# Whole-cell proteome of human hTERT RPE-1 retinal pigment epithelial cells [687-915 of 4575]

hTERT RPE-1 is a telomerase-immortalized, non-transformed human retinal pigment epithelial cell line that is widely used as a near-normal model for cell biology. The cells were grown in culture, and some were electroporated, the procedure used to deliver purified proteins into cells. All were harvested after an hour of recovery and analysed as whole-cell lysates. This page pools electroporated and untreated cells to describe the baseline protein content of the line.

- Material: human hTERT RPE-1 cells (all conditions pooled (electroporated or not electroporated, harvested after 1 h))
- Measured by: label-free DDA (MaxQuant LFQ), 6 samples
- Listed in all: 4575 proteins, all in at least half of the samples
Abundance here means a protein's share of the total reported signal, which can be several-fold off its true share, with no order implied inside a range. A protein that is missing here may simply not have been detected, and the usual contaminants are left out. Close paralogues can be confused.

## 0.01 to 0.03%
Gene	Protein
ABRACL	Costars family protein ABRACL
ACSL4	Long-chain-fatty-acid--CoA ligase 4
ADH5	Alcohol dehydrogenase class-3
AGK	Acylglycerol kinase, mitochondrial
AHNAK2	Protein AHNAK2
AIMP2	Aminoacyl tRNA synthase complex-interacting multifunctional protein 2
AKR1A1	Aldo-keto reductase family 1 member A1
ALDH18A1	Delta-1-pyrroline-5-carboxylate synthase
AP2A2	AP-2 complex subunit alpha-2
AP3D1	AP-3 complex subunit delta-1
APRT	Adenine phosphoribosyltransferase
ARCN1	Coatomer subunit delta
ARL6IP5	PRA1 family protein 3
ARPC1B	Actin-related protein 2/3 complex subunit 1B
ASPH	Aspartyl/asparaginyl beta-hydroxylase
ATP1B3	Sodium/potassium-transporting ATPase subunit beta-3
ATP5PB	ATP synthase peripheral stalk subunit b, mitochondrial
ATP5PO	ATP synthase peripheral stalk subunit OSCP, mitochondrial
ATXN10	Ataxin-10
B4DLN1	Mitochondrial dicarboxylate carrier
BASP1	Brain acid soluble protein 1
CACYBP	Calcyclin-binding protein
CAPRIN1	Caprin-1
CD9	CD9 antigen
CDK1	Cyclin-dependent kinase 1
CHCHD3	MICOS complex subunit MIC19
COPS3	COP9 signalosome complex subunit 3
COPS8	COP9 signalosome complex subunit 8
COX5B	Cytochrome c oxidase subunit 5B, mitochondrial
CPNE1	Copine-1
CRYZ	Quinone oxidoreductase
CSRP1	Cysteine and glycine-rich protein 1
CTSC	Dipeptidyl peptidase 1
CTTN	Src substrate cortactin
CUL4B	Cullin-4B
CYB5B	Cytochrome b5 type B
DBN1	Drebrin
DCBLD2	Discoidin, CUB and LCCL domain-containing protein 2
DCTN1	Dynactin subunit 1
DDT/DDTL	D-dopachrome decarboxylase
DDX17	Probable ATP-dependent RNA helicase DDX17
DDX18	ATP-dependent RNA helicase DDX18
DDX6	Probable ATP-dependent RNA helicase DDX6
DLAT	Dihydrolipoyllysine-residue acetyltransferase component of pyruvate dehydrogenase complex, mitochondrial
DLD	Dihydrolipoyl dehydrogenase, mitochondrial
DNAJA2	DnaJ homolog subfamily A member 2
DNAJC8	DnaJ homolog subfamily C member 8
DNM1L	Dynamin-1-like protein
DPM1	Dolichol-phosphate mannosyltransferase subunit 1
DRAP1	Dr1-associated corepressor
DTYMK	Thymidylate kinase
ECE1	Endothelin-converting enzyme 1
ECPAS	Proteasome adapter and scaffold protein ECM29
EFHD2	EF-hand domain-containing protein D2
EFTUD2	116 kDa U5 small nuclear ribonucleoprotein component
EHD2	EH domain-containing protein 2
EIF2AK2	Interferon-induced, double-stranded RNA-activated protein kinase
EIF3C/EIF3CL	Eukaryotic translation initiation factor 3 subunit C
EIF3E	Eukaryotic translation initiation factor 3 subunit E
EIF3G	Eukaryotic translation initiation factor 3 subunit G
EIF3H	Eukaryotic translation initiation factor 3 subunit H
EIF3I	Eukaryotic translation initiation factor 3 subunit I
EIF3K	Eukaryotic translation initiation factor 3 subunit K
EIF3L	Eukaryotic translation initiation factor 3 subunit L
EIF4E	Eukaryotic translation initiation factor 4E
ERP29	Endoplasmic reticulum resident protein 29
ETHE1	Persulfide dioxygenase ETHE1, mitochondrial
FAHD2A/FAHD2B	Oxaloacetate tautomerase FAHD2A, mitochondrial
FARSB	Phenylalanine--tRNA ligase beta subunit
FIS1	Mitochondrial fission 1 protein
FKBP3	Peptidyl-prolyl cis-trans isomerase FKBP3
FUBP1	Far upstream element-binding protein 1
GFPT1	Glutamine--fructose-6-phosphate aminotransferase [isomerizing] 1
GGH	Gamma-glutamyl hydrolase
GNAS	Guanine nucleotide-binding protein G(s) subunit alpha isoforms XLas
GNPNAT1	Glucosamine 6-phosphate N-acetyltransferase
GOT2	Aspartate aminotransferase, mitochondrial
GSR	Glutathione reductase, mitochondrial
H1-4	Histone H1.4
HARS1	Histidine--tRNA ligase, cytoplasmic
HDAC2	Histone deacetylase 2
HDGFL2	Hepatoma-derived growth factor-related protein 2
HEBP2	Heme-binding protein 2
HERC4	Probable E3 ubiquitin-protein ligase HERC4
HINT2	Adenosine 5'-monophosphoramidase HINT2
HK1	Hexokinase-1
HLA-A	HLA class I histocompatibility antigen, A alpha chain
HMGN1	Non-histone chromosomal protein HMG-14
HNRNPA0	Heterogeneous nuclear ribonucleoprotein A0
HNRNPH2	Heterogeneous nuclear ribonucleoprotein H2
HNRNPUL1	Heterogeneous nuclear ribonucleoprotein U-like protein 1
HPRT1	Hypoxanthine-guanine phosphoribosyltransferase
IDH2	Isocitrate dehydrogenase [NADP], mitochondrial
IPO4	Importin-4
ITGA5	Integrin alpha-5
ITGAV	Integrin alpha-V
KIF5B	Kinesin-1 heavy chain
LAMB1	Laminin subunit beta-1
LARS1	Leucine--tRNA ligase, cytoplasmic
LMNB2	Lamin-B2
LPCAT2	Lysophosphatidylcholine acyltransferase 2
LPP	Lipoma-preferred partner
LSM2	U6 snRNA-associated Sm-like protein LSm2
LYPLA2	Acyl-protein thioesterase 2
MANF	Mesencephalic astrocyte-derived neurotrophic factor
MAP2K1	Dual specificity mitogen-activated protein kinase kinase 1
MAPRE1	Microtubule-associated protein RP/EB family member 1
MARS1	Methionine--tRNA ligase, cytoplasmic
MAT2A	S-adenosylmethionine synthase isoform type-2
MOGS	Mannosyl-oligosaccharide glucosidase
MPDU1	Mannose-P-dolichol utilization defect 1 protein
MSH6	DNA mismatch repair protein Msh6
MT-CO2	Cytochrome c oxidase subunit 2
MTHFD2	Bifunctional methylenetetrahydrofolate dehydrogenase/cyclohydrolase, mitochondrial
MYDGF	Myeloid-derived growth factor
MYH10	Myosin-10
MYO1C	Unconventional myosin-Ic
NAMPT	Nicotinamide phosphoribosyltransferase
NAXE	NAD(P)H-hydrate epimerase
NCAPD2	Condensin complex subunit 1
NCBP1	Nuclear cap-binding protein subunit 1
NDUFS6	NADH dehydrogenase [ubiquinone] iron-sulfur protein 6, mitochondrial
NEXN	Nexilin
NHLRC2	NHL repeat-containing protein 2
NMT2	Glycylpeptide N-tetradecanoyltransferase 2
NUCB2	Nucleobindin-2
NUCKS1	Nuclear ubiquitous casein and cyclin-dependent kinase substrate 1
NUTF2	Nuclear transport factor 2
OGDH	2-oxoglutarate dehydrogenase complex component E1
OXSR1	Serine/threonine-protein kinase OSR1
P3H3	Prolyl 3-hydroxylase 3
PDAP1	28 kDa heat- and acid-stable phosphoprotein
PEA15	Astrocytic phosphoprotein PEA-15
PFN2	Profilin-2
PGM3	Phosphoacetylglucosamine mutase
PICALM	Phosphatidylinositol-binding clathrin assembly protein
PIN1	Peptidyl-prolyl cis-trans isomerase NIMA-interacting 1
PITRM1	Presequence protease, mitochondrial
PLOD2	Procollagen-lysine,2-oxoglutarate 5-dioxygenase 2
PNMA2	Paraneoplastic antigen Ma2
POLR2A	DNA-directed RNA polymerase II subunit RPB1
PPID	Peptidyl-prolyl cis-trans isomerase D
PPIF	Peptidyl-prolyl cis-trans isomerase F, mitochondrial
PPP1R9B	Neurabin-2
PPP2CB	Serine/threonine-protein phosphatase 2A catalytic subunit beta isoform
PRCP	Lysosomal Pro-X carboxypeptidase
PRDX4	Peroxiredoxin-4
PRMT1	Protein arginine N-methyltransferase 1
PRPF19	Pre-mRNA-processing factor 19
PRRC1	Protein PRRC1
PSMA1	Proteasome subunit alpha type-1
PSMA3	Proteasome subunit alpha type-3
PSMA4	Proteasome subunit alpha type-4
PSMB1	Proteasome subunit beta type-1
PSMB4	Proteasome subunit beta type-4
PSMB6	Proteasome subunit beta type-6
PSMD4	26S proteasome non-ATPase regulatory subunit 4
PSPC1	Paraspeckle component 1
PTK2	Focal adhesion kinase 1
PXN	Paxillin
RAP1GDS1	Rap1 GTPase-GDP dissociation stimulator 1
RCN2	Reticulocalbin-2
RDX	Radixin
RPL32	Large ribosomal subunit protein eL32
RPL36	Large ribosomal subunit protein eL36
RPL38	Large ribosomal subunit protein eL38
RPRD1B	Regulation of nuclear pre-mRNA domain-containing protein 1B
RRM1	Ribonucleoside-diphosphate reductase large subunit
RRM2	Ribonucleoside-diphosphate reductase subunit M2
RTN3	Reticulon-3
SAE1	SUMO-activating enzyme subunit 1
SARS1	Serine--tRNA ligase, cytoplasmic
SCRN1	Secernin-1
SDHA	Succinate dehydrogenase [ubiquinone] flavoprotein subunit, mitochondrial
SEC23A	Protein transport protein Sec23A
SEC61A1	Protein transport protein Sec61 subunit alpha isoform 1
SEC61B	Protein transport protein Sec61 subunit beta
SEPTIN11	Septin-11
SEPTIN2	Septin-2
SEPTIN7	Septin-7
SF1	Splicing factor 1
SF3A1	Splicing factor 3A subunit 1
SF3A3	Splicing factor 3A subunit 3
SF3B3	Splicing factor 3B subunit 3
SFXN1	Sideroflexin-1
SH3GL1	Endophilin-A2
SKP1	S-phase kinase-associated protein 1
SLC16A3	Monocarboxylate transporter 4
SLC25A3	Solute carrier family 25 member 3
SMC4	Structural maintenance of chromosomes protein 4
SNRPD2	Small nuclear ribonucleoprotein Sm D2
SNRPE	Small nuclear ribonucleoprotein E
SNRPG/SNRPGP15	Small nuclear ribonucleoprotein G
SNU13	NHP2-like protein 1
SRM	Spermidine synthase
SRP54	Signal recognition particle subunit SRP54
SRP68	Signal recognition particle subunit SRP68
SRP72	Signal recognition particle subunit SRP72
SRPRA	Signal recognition particle receptor subunit alpha
SRRT	Serrate RNA effector molecule homolog
ST13/ST13P5/ST13P4	Hsc70-interacting protein
STRAP	Serine-threonine kinase receptor-associated protein
SUGT1	Protein SGT1 homolog
SYNM	Synemin
TBCA	Tubulin-specific chaperone A
TFRC	Transferrin receptor protein 1
THY1	Thy-1 membrane glycoprotein
TPD52L2	Tumor protein D54
TRIM25	E3 ubiquitin/ISG15 ligase TRIM25
TRIM28	Transcription intermediary factor 1-beta
TRIP11	Thyroid receptor-interacting protein 11
TSN	Translin
TTN	Titin
TWF2	Twinfilin-2
TXNDC17	Thioredoxin domain-containing protein 17
UBA6	Ubiquitin-like modifier-activating enzyme 6
UQCRC1	Cytochrome b-c1 complex subunit 1, mitochondrial
UROD	Uroporphyrinogen decarboxylase
USP39	Ubiquitin carboxyl-terminal hydrolase 39
VAMP3	Vesicle-associated membrane protein 3
VAPA	Vesicle-associated membrane protein-associated protein A
VASP	Vasodilator-stimulated phosphoprotein
VAT1	Synaptic vesicle membrane protein VAT-1 homolog
VDAC3	Non-selective voltage-gated ion channel VDAC3
VPS29	Vacuolar protein sorting-associated protein 29
WARS1	Tryptophan--tRNA ligase, cytoplasmic
WDR11	WD repeat-containing protein 11
XPOT	Exportin-T
YARS1	Tyrosine--tRNA ligase, cytoplasmic